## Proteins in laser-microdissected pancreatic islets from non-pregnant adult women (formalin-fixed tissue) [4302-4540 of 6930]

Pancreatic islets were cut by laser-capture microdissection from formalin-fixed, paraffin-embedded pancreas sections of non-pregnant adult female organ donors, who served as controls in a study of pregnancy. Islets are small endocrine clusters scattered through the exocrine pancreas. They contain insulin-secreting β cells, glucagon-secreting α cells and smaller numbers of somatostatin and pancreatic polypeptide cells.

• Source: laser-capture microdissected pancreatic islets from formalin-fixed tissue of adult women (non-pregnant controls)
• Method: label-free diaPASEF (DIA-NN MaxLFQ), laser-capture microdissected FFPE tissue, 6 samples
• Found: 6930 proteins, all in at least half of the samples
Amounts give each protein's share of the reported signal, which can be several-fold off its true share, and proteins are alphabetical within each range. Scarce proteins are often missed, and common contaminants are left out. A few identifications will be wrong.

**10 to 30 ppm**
• ACAD10
• ADPGK
• AFG2A
• AFTPH
• ALDOB
• AMT
• ANKIB1
• ANKMY2
• ANO6
• APOA4
• APOBEC3F
• AQP1
• ARB2A
• ARG1
• ARHGEF11
• ARHGEF18
• ARMC6
• ASCC1
• ATRN
• ATRX
• BABAM1
• BBS1
• BCAS3
• BCL2L2
• BIN3
• BMS1
• BOLA1
• BOP1
• BRAF
• BSPRY
• BYSL
• C5
• CANT1
• CDK12
• CDKN2A
• CENPV
• CHD1L
• CHST14
• CLN5
• CMPK2
• CNOT10
• CNOT7
• COQ8B
• CP
• CRPPA
• CRTC2
• CRYZL1
• CSRP2
• CTNNAL1
• CTSS
• CYP4V2
• D2HGDH
• DCAF5
• DDR1
• DDX20
• DMXL1
• DNAAF5
• DNMT1
• DPP6
• DPY19L3
• DPYSL4
• DTNBP1
• DYNC2H1
• EDC3
• EHBP1L1
• EIF2D
• ELMO3
• EPPK1
• ERCC3
• FAM177A1
• FAM234B
• FASTKD2
• FAT3
• FBP2
• FER
• FGB
• FKBP10
• FMO5
• GLA
• GPNMB
• GSTT2B
• H2BC1
• HACE1
• HCLS1
• HDAC2
• HEATR1
• HECW2
• HEMK2
• HLA-C
• HMBS
• HSF1
• IFT140
• IFT25
• IMP3
• INPPL1
• INSM1
• INTS5
• INTS8
• IP6K1
• IRS2
• ITGA5
• ITIH4
• ITM2B
• ITPK1
• KBTBD6
• KPNA1
• KRR1
• LBP
• LETMD1
• LRRC1
• LTN1
• LYRM2
• MAMDC2
• MANSC1
• MARK3
• MAST4
• MCMBP
• MCOLN1
• MEAK7
• MECR
• MEPCE
• MEST
• MLF2
• MOB2
• MTG1
• MTM1
• MTMR2
• MTUS2
• MYH11
• MYO1E
• NAA30
• NACC1
• NDUFAF7
• NDUFB7
• NFIB
• NHLRC3
• NIPBL
• NIPSNAP3B
• NME7
• NMNAT1
• NOMO2
• NRP1
• NUB1
• NUDT18
• NUP188
• NUP58
• OLFML3
• ORC5
• OSBPL9
• OSCP1
• P4HA2
• PAFAH2
• PARD3
• PBRM1
• PCM1
• PDE3B
• PDSS2
• PEX3
• PGAP1
• PHAX
• PHLDB1
• PIK3AP1
• PISD
• PLEKHF2
• POGLUT3
• POLR1A
• POLR3C
• PRTN3
• PSMB9
• PSMG4
• PTDSS2
• PTMA
• PTPRA
• QKI
• QTRT2
• RAB30
• RAB43
• RAB9B
• RABGAP1L
• RALGAPA2
• RBM6
• RFX3
• RIMBP2
• RING1
• RIPK1
• RIPOR1
• RMND1
• SAA2
• SDCBP
• SERPINA10
• SFXN2
• SIGIRR
• SLC12A4
• SLC25A17
• SLC25A25
• SLC25A29
• SLC39A11
• SLC43A2
• SMCHD1
• SNCA
• SNRPF
• SRGAP2
• ST14
• ST7
• STAB1
• STAT6
• STEAP3
• TAP1
• TECPR1
• TENT5A
• TESC
• TFCP2
• TFEB
• TIAM1
• TIMM21
• TMEM41B
• TMOD2
• TNXB
• TRABD
• TRADD
• TSC22D4
• TXLNG
• UBE2J1
• UBE2L6
• UCK1
• USP13
• UTP3
• WARS2
• WDR5
• WDR55
• XPO4
• ZC3H18
• ZCCHC8
• ZFYVE19
• ZHX2
• ZMIZ1
• ZNF622
• ZPR1
• ZSCAN18